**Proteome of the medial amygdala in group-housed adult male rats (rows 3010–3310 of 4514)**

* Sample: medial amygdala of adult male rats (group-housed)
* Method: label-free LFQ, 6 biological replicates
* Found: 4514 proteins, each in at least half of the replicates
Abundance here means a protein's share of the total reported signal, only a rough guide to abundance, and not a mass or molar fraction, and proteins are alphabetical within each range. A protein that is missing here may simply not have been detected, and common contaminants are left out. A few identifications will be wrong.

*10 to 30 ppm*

* Abcb1
* Acbd3
* Apc
* Armc8
* Asap1
* Aspa
* Atg5
* Atxn2
* Bltp3a
* Brinp1
* Brox
* Calcoco1
* Carmil1
* Cdc5l
* Cdk14
* Cdkl5
* Chd4
* Cnbp
* Creld1
* Cryzl1
* Dhrs4
* Dhrs7b
* Dis3l2
* Dnah8
* Dnajb1
* Dnal1
* Dtx3
* Edf1
* Elapor2
* Emc3
* Exoc6b
* Fam171a1
* Fam219a
* Fam91a1
* Fbxo7
* Fryl
* Gabrb2
* Gba2
* Get4
* Gfpt1
* Gng2
* Gnpda2
* Golga7b
* Hexa
* Lactb2
* LOC100912478
* Lrrtm1
* Lsm12
* Mfge8
* Mlycd
* Mtap
* Nufip2
* Oplah
* Oxsr1
* Palmd
* Parvb
* Pcdh19
* Pdlim4
* Pex14
* Pgm2
* Phactr2
* Phkb
* Plppr2
* Polr2b
* Prex2
* Prps2
* Ptbp1
* Ranbp6
* Rb1cc1
* Rbfox1
* Rbm4
* Rock1
* Rpl36a
* Sar1b
* Sdcbp
* Serpine2
* Shtn1
* Slc15a2
* Snx16
* Snx17
* Spata2L
* Spryd7
* Stard10
* Stk38l
* Supt16h
* Syap1
* Taok2
* Timm21
* Timm22
* Tkfc
* Tmem222
* Tmod1
* Tomm22
* Trappc11
* Trappc8
* Ttc3
* Ttc9c
* Ufl1
* Ufsp2
* Uqcc1
* Vcam1
* Vps33a
* Wdr82
* Yes1

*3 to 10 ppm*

* Abhd10
* Abl2
* Acin1
* Adcy8
* Adpgk
* Akt1
* Ankrd13d
* Ano10
* Ap3s2
* Apoa1
* Arhgef12
* Armc6
* Asap2
* Aspscr1
* Ate1
* Atg7
* Atp13a1
* Bbs1
* Ca4
* Carm1
* Cc2d1b
* Ccdc51
* Cdk17
* Celf1
* Celf5
* Cers1
* Cfdp1
* Cherp
* Clstn1
* Cmip
* Cnr1
* Cntn5
* Col12a1
* Commd9
* Cpne8
* Cpped1
* Cpt1c
* Crbn
* Crocc
* Cryab
* Csk
* Ctsl
* Cul4a
* Cxadr
* Dcps
* Ddc
* Dennd10
* Dgkh
* Dhrs7
* Dhtkd1
* Dock7
* Dyrk1a
* Efnb1
* Efnb3
* Efr3a
* Eif2a
* Eif2b3
* Elfn1
* Emb
* Emc4
* Epb41
* Erlin1
* Fam210a
* Fam241b
* Fmn2
* G6pc
* Gabarapl1
* Galm
* Gatad2b
* Gbf1
* Gfra2
* Ggact
* Gjc3
* Golm2
* Gpr37
* Gss
* Hectd1
* Hectd3
* Hecw2
* Hmgcl
* Hsd17b8
* Hsdl2
* Iba57
* Ide
* Igh-1a
* Iglon5
* Inpp5k
* Iqgap2
* Jakmip1
* Kazn
* Kcna1
* Kcnc1
* Kcnh5
* Kcnip4
* Kiaa1671
* Kif1b
* Kndc1
* Kng1
* Lclat1
* Lin7b
* Lmo7
* Lpcat4
* Luc7l2
* Man2c1
* Map4k3
* Mapk9
* Mcrip1
* Mia3
* Mpdz
* Mtfp1
* Mtres1
* Nek7
* Nell2
* Nlgn1
* Nlrx1
* Noct
* Npc2
* Npdc1
* Nudt5
* Ogfr
* P01836 – Ig kappa chain C region, A allele
* Parg
* Pars2
* Pcnp
* Pdxdc1
* Penk
* Phactr3
* Pick1
* Pik3c3
* Pnma2
* Poldip2
* Ppp1r12c
* Ppp1r13b
* Ppp2cb
* Prkg2
* Prtfdc1
* Ptpmt1
* Ptprg
* Ptprt
* Rab30
* Ralb
* Ranbp9
* Rnf123
* Rnf7
* Robo2
* Rwdd1
* Scn1b
* Sdsl
* Sec11a
* Seh1l
* Sf3b5
* Sh2b1
* Sh2d5
* Sirt3
* Skic3
* Slc12a6
* Slc24a2
* Slc25a24
* Slc25a27
* Slc4a3
* Smc1a
* Smc3
* Snrpa1
* Snrpc
* Snu13
* Spred1
* Srrm1
* Srrt
* Ston2
* Suox
* Synj2bp
* Tbc1d13
* Tbcc
* Tbrg4
* Timm23
* Timp2
* Tmed4
* Tmed8
* Tmeff2
* Trappc1
* Trappc12
* Trpm3
* Tspan2
* Tubgcp3
* Ube2h
* Ube4b
* Ubxn4
* Usp30
* Usp32
* Vps13d
* Wdr45
* Xpo5
* Yif1b
* Ylpm1
* Ythdf1
* Zfyve1
* Zyx